cytokine induced apoptosis inhibitor 1 (CIAPIN1) in Equus caballus [ENSECAP00000000066]

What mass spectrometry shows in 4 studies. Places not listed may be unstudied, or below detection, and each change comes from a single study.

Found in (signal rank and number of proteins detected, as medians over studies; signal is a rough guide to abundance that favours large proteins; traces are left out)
left atrium | rank 1500 of 3500 (2 studies, 1200 to 1700)
right atrium | rank 1700 of 4800 (1 study)
superficial digital flexor tendon | rank 1800 of 4600 (1 study)
right ventricle | rank 1800 of 4600 (1 study)
left ventricle | rank 1800 of 4500 (1 study)
common digital extensor tendon | rank 1700 of 3800 (1 study)
myofibroblasts | rank 1700 of 3200 (1 study)